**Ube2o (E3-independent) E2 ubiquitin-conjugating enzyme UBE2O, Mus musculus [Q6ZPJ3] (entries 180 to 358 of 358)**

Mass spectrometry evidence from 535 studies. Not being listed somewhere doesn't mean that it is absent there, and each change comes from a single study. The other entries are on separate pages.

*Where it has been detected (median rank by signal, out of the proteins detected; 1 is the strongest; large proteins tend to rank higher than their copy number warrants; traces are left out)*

* pancreatic epithelial cells | rank 2800 of 5400 (1 study)
* GT1-7 cells | rank 2400 of 4200 (1 study)
* small cell lung cancer cells | rank 2900 of 5700 (1 study)
* granulosa cells | rank 2200 of 3200 (1 study)
* gonadal adipose tissue | rank 3100 of 6400 (1 study)
* blood myeloid cells | rank 3000 of 6000 (1 study)
* muscle stem cells | rank 3200 of 6900 (1 study)
* liver | rank 3000 of 5600 (39 studies, middle half 2200 to 3600)
* mIMCD-3 cells | rank 2900 of 5100 (2 studies, 2700 to 3000)
* subcutaneous adipose tissue | rank 3700 of 8700 (1 study)
* immortalized macrophages | rank 2800 of 4900 (1 study)
* epididymal white adipose tissue | rank 3200 of 6200 (3 studies, 3000 to 3700)
* calvarial osteoblasts | rank 2800 of 4800 (1 study)
* distal colon | rank 3100 of 6000 (1 study)
* IMG microglial cells | rank 3600 of 7700 (2 studies, 3200 to 3900)
* bEnd.3 cells | rank 3000 of 5300 (2 studies)
* visceral adipose tissue | rank 3800 of 8700 (1 study)
* thymus | rank 3600 of 7800 (3 studies, 2200 to 4500)
* adipose tissue | rank 3300 of 6500 (1 study)
* AML12 cells | rank 3100 of 5600 (2 studies, 2500 to 3700)
* pluripotent stem cells | rank 3500 of 7000 (1 study)
* T-cell blasts | rank 2700 of 4100 (1 study)
* stomach | rank 3700 of 7700 (3 studies, 3600 to 4300)
* fetal liver HSPCs | rank 2600 of 3800 (1 study)
* CD4+ T cells | rank 3600 of 7100 (6 studies, 2800 to 4200)
* gastrocnemius muscle | rank 2700 of 4100 (3 studies, 1600 to 3100)
* glomerulus | rank 3400 of 6300 (1 study)
* bone marrow-derived macrophages | rank 3400 of 6300 (5 studies, 2100 to 5000)
* J774A.1 cells | rank 3400 of 5900 (1 study)
* kidney medullary cells | rank 2900 of 4200 (1 study)
* brown adipose tissue | rank 3500 of 6000 (5 studies, 960 to 3700)
* colon | rank 4300 of 8800 (3 studies, 3900 to 4600)
* iKras PDAC cells | rank 3300 of 5100 (1 study)
* subcutaneous white adipose tissue | rank 3600 of 6100 (3 studies, 3400 to 4000)
* gonadal white adipocytes | rank 4000 of 7600 (1 study)
* kidney glomerulus | rank 4300 of 8800 (1 study)
* naive CD4+ T cells | rank 3100 of 4500 (1 study)
* microglia | rank 4300 of 8500 (2 studies, 3600 to 4900)
* BV-2 cells | rank 3700 of 6200 (3 studies, 2500 to 4000)
* small intestine | rank 3400 of 5200 (1 study)
* cultured microglia | rank 4000 of 7000 (1 study)
* jejunum | rank 4200 of 7600 (2 studies, 3200 to 5200)
* large intestine | rank 4300 of 7300 (1 study)
* AML cells | rank 3900 of 5600 (1 study)
* hepatoma cells | rank 4900 of 8600 (1 study)
* brain endothelial cells | rank 4300 of 6400 (2 studies, 3700 to 4800)
* kidney tubules | rank 4600 of 6600 (1 study)
* intestine | rank 5100 of 7800 (2 studies, 5000 to 5300)

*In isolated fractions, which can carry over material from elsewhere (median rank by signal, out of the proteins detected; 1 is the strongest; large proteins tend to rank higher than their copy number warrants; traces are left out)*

* cerebral cortex, synaptoneurosomes | rank 470 of 8600 (1 study)
* brain, RNA-bound proteins (XRNAX) | rank 180 of 670 (1 study)
* blood plasma, extracellular vesicles | rank 360 of 1700 (2 studies, 220 to 500)
* cortical neuron neurites, neurites | rank 600 of 4500 (1 study)
* brain, synaptoneurosomes | rank 620 of 4300 (1 study)
* cerebral cortex, cytosol | rank 980 of 8200 (1 study)
* hippocampus, cytosol | rank 1100 of 7800 (1 study)
* hippocampus, FACS-sorted mossy fiber synaptosomes | rank 610 of 2400 (1 study)
* brain, membranes | rank 820 of 4300 (2 studies, 710 to 930)
* heart left ventricle, soluble fraction | rank 950 of 5500 (1 study)
* gastrocnemius muscle, soluble fraction | rank 860 of 4300 (1 study)
* cortical neuron soma, soma | rank 1000 of 5800 (1 study)
* frontal cortex, synaptosomes | rank 760 of 3000 (1 study)
* cerebral cortex, synaptosomes | rank 1200 of 6400 (2 studies, 610 to 1700)
* synaptosomes | rank 850 of 3000 (1 study)
* embryonic stem cells, cytosol | rank 950 of 3300 (1 study)
* brain and spinal cord, myelin | rank 1100 of 4400 (1 study)
* primary myoblasts, cytoplasm | rank 1100 of 3800 (1 study)
* mesothelial cells, cytosol | rank 1100 of 4200 (1 study)
* hippocampus, synaptosomes | rank 1400 of 6400 (2 studies, 640 to 2100)
* embryonic stem cells, nucleus | rank 1200 of 4200 (1 study)
* bone marrow, cytoplasm | rank 1800 of 8000 (1 study)
* striatum, synaptosomes | rank 1800 of 7800 (1 study)
* C2C12 cells, cytoplasm | rank 2000 of 6900 (1 study)
* lung, nuclear extract | rank 2100 of 7400 (1 study)

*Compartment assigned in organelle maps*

* actin-binding proteins | cortical neurons, primary neurons
* cytosol | E14TG2a cells
* cytoplasm | liver

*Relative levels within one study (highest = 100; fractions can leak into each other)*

* brain 100, liver 24, kidney 23
* lung 100, thymus 26, spleen 22
* BV-2 cells 100, cultured microglia 57, microglia 27
* brain 100, liver 29, kidney 27
* brain 100, bone marrow 82, spleen 78, lung 33, down to large intestine 15
* fractions of neural stem cells: cytosol 100, whole 60, nucleus 10

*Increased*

* LPS + IL-4 stimulation vs naive — primary B cells from mouse lymph nodes, activated in culture — 2.6-fold (n=3)
* activated vs naive — primary B cells from mouse lymph nodes — 2.2-fold (n=3)
* LPS and IL-4 (24 h) vs naive — CD19+ B cells sorted from lymph nodes of adult C57BL/6 mice — 2.1-fold (n=3)
* TLR9 ligand added vs none, in wild-type B cells stimulated with anti-IgM and anti-CD40 — splenic CD23+ B cells from mice, purified and stimulated in vitro — 1.4-fold (n=4)
* TLR9 ligand added vs none, in Rock1 knockout B cells stimulated with anti-IgM and anti-CD40 — splenic CD23+ B cells from mice, purified and stimulated in vitro — 1.4-fold (n=4)
* anti-CD40 + IL-4 (40 h) vs naive — B cells purified from lymph nodes of adult C57BL/6 mice — 2.1-fold (n=3)
* anti-IgM (40 h) vs naive — B cells purified from lymph nodes of adult C57BL/6 mice — 2.1-fold (n=3)
* anti-IgM + anti-CD40 (40 h) vs naive — B cells purified from lymph nodes of adult C57BL/6 mice — 2.4-fold (n=3)
* anti-IgM + anti-CD40 + IL-4 (40 h) vs naive — B cells purified from lymph nodes of adult C57BL/6 mice — 2.5-fold (n=3)
* anti-IgM + IL-4 (40 h) vs naive — B cells purified from lymph nodes of adult C57BL/6 mice — 2.4-fold (n=3)
* CD3/CD28 stimulation for 48 h vs not stimulated, Foxk1 knockout — CD8+ T cells from wild-type mice — 3.3-fold (n=4)
* day 3 vs day 0 of reprogramming, wild-type — mouse embryonic fibroblasts and early iPSC colonies during reprogramming with Yamanaka factors — 1.7-fold (n=3)
* day 3 vs day 0 of reprogramming, CYLD-deficient — mouse embryonic fibroblasts and early iPSC colonies during reprogramming with Yamanaka factors — 1.8-fold (n=3)
* Foxn1 overexpression vs GFP control, both in normoxia — cultured mouse keratinocytes co-cultured with dermal fibroblasts — 2.2-fold
* Foxn1 overexpression vs GFP control, both in hypoxia — cultured mouse keratinocytes co-cultured with dermal fibroblasts — 2.8-fold
* postnatal day 1 vs embryonic day 15.5, wild type — whole lenses of postnatal day 1 C57BL/6J mice vs whole lenses of embryonic day 15.5 C57BL/6J mice — 1.6-fold (n=3)
* postnatal day 30 vs postnatal day 1, wild type — whole lenses of postnatal day 30 C57BL/6J mice vs whole lenses of postnatal day 1 C57BL/6J mice — 1.7-fold (n=3)
* hepatocyte-specific Atg7 knockout vs control — cytoplasmic fraction of livers from 3-month-old C57BL/6 mice — 3.4-fold
* hepatocyte Atg7 knockout with p62 S351A vs control — cytoplasmic fraction of livers from 3-month-old C57BL/6 mice — 2.4-fold
* 24 h activation with anti-CD3/CD28 vs resting, young mice — naive CD4+ T cells purified from spleens of mice — 2.8-fold (n=3)
* valinomycin with oleic acid vs valinomycin alone — mouse NIH-3T3 fibroblasts — quantified only in Valinomycin + oleic acid (n=3)
* postnatal day 5 vs day 2 — oocytes isolated from mouse ovaries — 2.2-fold (n=6)

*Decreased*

* rapamycin vs no rapamycin, both with anti-IgM + anti-CD40 + IL-4 — primary B cells from mouse lymph nodes, activated in culture — 2.1-fold (n=3)
* blastocyst vs full-grown oocyte — blastocysts from C57BL/6J female x PWK/PhJ male mice, cultured in vitro from 8-cell embryos vs full-grown oocytes of C57BL/6J female mice — 3.2-fold (n=2)
* CYLD-deficient vs wild-type, day 3 of reprogramming — mouse embryonic fibroblasts and early iPSC colonies during reprogramming with Yamanaka factors — 1.7-fold (n=3)
* CYLD-deficient vs wild-type, day 4 of reprogramming — mouse embryonic fibroblasts and early iPSC colonies during reprogramming with Yamanaka factors — 1.6-fold (n=3)
* serum/LIF steady state vs 2iL ground state — mouse E14Tg2a embryonic stem cells — 1.5-fold (n=3)
* Elp3 knockout vs control, both with 50 nM rapamycin — mouse EPP2 pancreatic cancer cells with doxycycline-induced Cas9 — 1.6-fold (n=5)
* 50 nM rapamycin (40 h) vs DMSO in Ctu1 knockout cells — mouse EPP2 pancreatic cancer cells with doxycycline-induced Cas9 — 1.7-fold (n=5)
* 50 nM rapamycin (40 h) vs DMSO in Elp3 knockout cells — mouse EPP2 pancreatic cancer cells with doxycycline-induced Cas9 — 1.7-fold (n=5)
* 72 h vs 0 h — mouse embryonic stem cell-derived gastruloids — 1.5-fold (n=3)
* 96 h vs 0 h — mouse embryonic stem cell-derived gastruloids — 1.5-fold (n=3)
* Pam3CSK4 (100 ng/mL, 6 h) vs untreated — immortalized bone-marrow-derived macrophages from mice — 1.5-fold (n=3)
* Pam3CSK4 priming then transfected lipid IVa vs untreated — immortalized bone-marrow-derived macrophages from mice — 1.8-fold (n=3)
* 4 weeks vs 1 week of age — kidney of C57BL/6J mice — 2-fold (n=10)
* K6W-Ub transgenic vs wild type, at postnatal day 1 — whole lenses of postnatal day 1 C57BL/6J mice — 1.6-fold (n=3)
* p62 T352A knock-in vs p62 wild type, both with hepatocyte Atg7 knockout — cytoplasmic fraction of livers from 3-month-old C57BL/6 mice — 2.6-fold
* 4F mini-oocytes (day 21) vs in vivo fully grown oocytes — oocyte-like cells (mini-oocytes) induced in culture from mouse embryonic stem cells vs fully grown oocytes collected from ovaries of mice — 2.1-fold (n=3)
* valinomycin vs vehicle — mouse NIH-3T3 fibroblasts — quantified only in DMSO control (n=3)
* zygotene vs leptotene spermatocytes — sorted male germ cells from mouse testis — 1.8-fold (n=3)
* Stat3 S727 mutant vs wild type — in vitro differentiated Th17 T cells from mouse — 1.9-fold (n=4)

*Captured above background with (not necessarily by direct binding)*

* anti-α1 IP vs anti-Gria2/3 control IP — immunoprecipitates from mouse hippocampus extract — 3.1-fold (n=4)
* BirA*-p130Cas proximity labelling vs BirA* alone — streptavidin pull-downs of biotinylated proteins from mouse im-PSC-C2 pancreatic fibroblasts — 2.1-fold (n=3)
* anti-α1 IP vs anti-Gria2/3 control IP — immunoprecipitates from mouse olfactory bulb extract — 3.7-fold (n=4)

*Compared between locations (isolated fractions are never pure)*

* brain capillary fraction vs whole brain lysate — Mus musculus — 8.7-fold lower (n=4)
* isolated brain endothelial cells vs full brain tissue — Mus musculus — 7.3-fold lower (n=4)
* cerebellum vs frontal cortex — Mus musculus — 1.9-fold lower (n=8)
* dorsal spinal cord vs dorsal root ganglia — Mus musculus — 1.5-fold higher (n=6)
* nuclear extract vs cytosolic fraction — fractions of E14 mouse embryonic stem cells — 8-fold lower (n=2)
* kidney vs brain — Mus musculus — 4.4-fold lower (n=2)
* kidney vs brain — Mus musculus — 3.7-fold lower (n=2)
* liver vs brain — Mus musculus — 4.2-fold lower (n=2)
* liver vs brain — Mus musculus — 3.5-fold lower (n=2)
* lung vs liver, ZT7 — Mus musculus nuclear extract — 5.5-fold higher (n=3)
* lung vs liver, ZT10 — Mus musculus nuclear extract — 4.1-fold higher (n=3)
* nucleus vs whole cell input — mouse neural stem cells — 5.7-fold lower (n=4)
* nucleus vs cytosol — mouse neural stem cells — 9.8-fold lower (n=4)
* TIS vs parental cell lysate — Mus musculus T-cell blasts — 2.8-fold higher (n=3)

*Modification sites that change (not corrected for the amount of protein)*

* S110 phosphorylation (Q6ZPJ3): Ybx1 shRNA knockdown vs non-targeting shRNA — mouse Ba/F3 pro-B cells expressing JAK2 V617F — 2-fold higher (n=4)
* S1196 phosphorylation (Q6ZPJ3): Ybx1 shRNA knockdown vs non-targeting shRNA — mouse Ba/F3 pro-B cells expressing JAK2 V617F — 1.8-fold higher (n=4)
* S1196 phosphorylation (Q6ZPJ3): P301S (PS19) tauopathy model vs wild type — brain (anterior left hemisphere) of mice — 1.8-fold lower (n=4)
* S1196 phosphorylation (Q6ZPJ3): BVD-523 vs no inhibitor, Erk1 R84S, day 3 — mouse NIH3T3 cell clones stably expressing human Erk1 — 1.9-fold higher (n=3)
* S1227 phosphorylation (Q6ZPJ3): high KCl (56 mM, 5 min) vs low KCl (5.6 mM, 5 min) — cultured hippocampal neurons from mouse embryos (DIV21) — 1.5-fold lower (n=4)
* S394 phosphorylation (Q6ZPJ3): JAK2 V617F vs wild-type JAK2, both untreated — mouse Ba/F3 pro-B cells expressing JAK2 — 1.5-fold higher (n=4)
* S510 phosphorylation (Q6ZPJ3): EPO vs untreated, wild-type JAK2 — mouse Ba/F3 pro-B cells expressing JAK2 — 1.8-fold higher (n=4)
* S510 phosphorylation (Q6ZPJ3): ruxolitinib and EPO vs EPO alone, wild-type JAK2 — mouse Ba/F3 pro-B cells expressing JAK2 — 1.6-fold lower (n=4)
* S510 phosphorylation (Q6ZPJ3): MEK inhibitor vs DMSO — mouse Ba/F3 pro-B cells expressing JAK2 V617F — 5.7-fold higher (n=4)
* S510 phosphorylation (Q6ZPJ3): HBSS starvation (1 h) vs fed DMEM, in ULK1-re-expressing cells — ULK1/ULK2 double knockout mouse embryonic fibroblasts — 1.6-fold higher (n=5)
* S510 phosphorylation (Q6ZPJ3): enalapril and metoprolol vs saline, in sham-operated mice — left ventricle tissue of adult mice — 4.3-fold lower (n=6)
* S510 phosphorylation (Q6ZPJ3): Fgfr2 lacking exon 18 fused to Bicc1 vs full-length Fgfr2 fused to Bicc1 — mouse NMuMG mammary epithelial cells stably expressing the indicated construct — 1.7-fold lower (n=3)
* S510 phosphorylation (Q6ZPJ3): norepinephrine (30 min) vs untreated — isolated pancreatic islets of mice — 1.9-fold lower (n=3)
* S833 phosphorylation (Q6ZPJ3): JAK2 V617F vs wild-type JAK2, both untreated — mouse Ba/F3 pro-B cells expressing JAK2 — 2-fold lower (n=4)
* S833 phosphorylation (Q6ZPJ3): quizartinib (24 h) vs untreated — mouse Ba/F3 cells expressing FLT3-ITD with the insertion in the juxtamembrane domain — 2.1-fold lower (n=4)
* S833 phosphorylation (Q6ZPJ3): quizartinib (24 h) vs untreated — mouse Ba/F3 cells expressing FLT3-ITD with the insertion in the tyrosine kinase domain — 3.1-fold lower (n=4)
* S833 phosphorylation (Q6ZPJ3): HBSS starvation (1 h) vs fed DMEM, in ULK1-re-expressing cells — ULK1/ULK2 double knockout mouse embryonic fibroblasts — 1.6-fold higher (n=5)
* S833 phosphorylation (Q6ZPJ3): 1 h of epiblast-like cell induction vs untreated — mouse embryonic stem cells (E14TG2a) differentiated towards epiblast-like cells — 3-fold lower (n=4)
* S833 phosphorylation (Q6ZPJ3): 6 h of epiblast-like cell induction vs untreated — mouse embryonic stem cells (E14TG2a) differentiated towards epiblast-like cells — 3.2-fold lower (n=4)
* S833 phosphorylation (Q6ZPJ3): 72 h of epiblast-like cell induction vs untreated — mouse embryonic stem cells (E14TG2a) differentiated towards epiblast-like cells — 2.9-fold lower (n=4)
* S836 phosphorylation (Q6ZPJ3): BCNU and auranofin (2 h) vs untreated, both stimulated with insulin — 3T3-L1 adipocytes differentiated in culture from fibroblasts — 1.8-fold higher (n=4)
* S836 phosphorylation (Q6ZPJ3): insulin stimulation vs no insulin, both untreated — 3T3-L1 adipocytes differentiated in culture from fibroblasts — 2.3-fold higher (n=4)
* S836 phosphorylation (Q6ZPJ3): JAK2 V617F vs wild-type JAK2, both untreated — mouse Ba/F3 pro-B cells expressing JAK2 — 1.5-fold lower (n=4)
* S836 phosphorylation (Q6ZPJ3): quizartinib (24 h) vs untreated — mouse Ba/F3 cells expressing FLT3-ITD with the insertion in the juxtamembrane domain — 2.4-fold lower (n=4)
* S836 phosphorylation (Q6ZPJ3): long-acting glucagon analogue vs vehicle, chow diet — liver of mice — 2.9-fold lower (n=4)
* S836 phosphorylation (Q6ZPJ3): long-acting glucagon analogue vs vehicle, wild type on high-fat diet — liver of mice — 3-fold lower (n=4)
* S893 phosphorylation (Q6ZPJ3): BCNU and auranofin (2 h) vs untreated, both stimulated with insulin — 3T3-L1 adipocytes differentiated in culture from fibroblasts — 1.8-fold higher (n=4)
* S893 phosphorylation (Q6ZPJ3): insulin stimulation vs no insulin, both untreated — 3T3-L1 adipocytes differentiated in culture from fibroblasts — 2.2-fold higher (n=4)
* S893 phosphorylation (Q6ZPJ3): insulin (100 nM, 10 min) vs no insulin, in control cells — mouse 3T3-L1 adipocytes differentiated in culture — 2.5-fold higher (n=6)
* S893 phosphorylation (Q6ZPJ3): insulin (100 nM, 10 min) vs no insulin, in dexamethasone-treated cells — mouse 3T3-L1 adipocytes differentiated in culture — 2.6-fold higher (n=4)
* S893 phosphorylation (Q6ZPJ3): insulin (100 nM, 10 min) vs no insulin, in MPQ-treated cells — mouse 3T3-L1 adipocytes differentiated in culture — 3.5-fold higher (n=4)
* S893 phosphorylation (Q6ZPJ3): insulin (100 nM, 10 min) vs no insulin, in antimycin A-treated cells — mouse 3T3-L1 adipocytes differentiated in culture — 2.4-fold higher (n=4); this study has 3 more such comparisons
* S893 phosphorylation (Q6ZPJ3): quizartinib (24 h) vs untreated — mouse Ba/F3 cells expressing FLT3-ITD with the insertion in the juxtamembrane domain — 4.2-fold lower (n=4)
* S893 phosphorylation (Q6ZPJ3): quizartinib (24 h) vs untreated — mouse Ba/F3 cells expressing FLT3-ITD with the insertion in the tyrosine kinase domain — 4.2-fold lower (n=4)
* S893 phosphorylation (Q6ZPJ3): HBSS starvation (1 h) vs fed DMEM, in ULK1-re-expressing cells — ULK1/ULK2 double knockout mouse embryonic fibroblasts — 1.5-fold higher (n=5)
* S893 phosphorylation (Q6ZPJ3): pilocarpine-induced status epilepticus vs mock treatment, both 4 h after, diazepam given to both — hippocampus of adult male C57BL/6N mice — 1.3-fold higher (n=4)
* S893 phosphorylation (Q6ZPJ3): 32 °C vs 37 °C, both in 350 mOsm/l medium — quiescent primary lung fibroblasts from mice, grown to confluence in culture — 1.7-fold lower (n=2)
* S93 phosphorylation (Q6ZPJ3): chronic insulin vs untreated, both insulin-stimulated — mouse 3T3-L1 adipocytes differentiated in culture — 5-fold higher (n=4)
* S94 phosphorylation (Q6ZPJ3): chronic insulin vs untreated, both insulin-stimulated — mouse 3T3-L1 adipocytes differentiated in culture — 4.3-fold higher (n=4)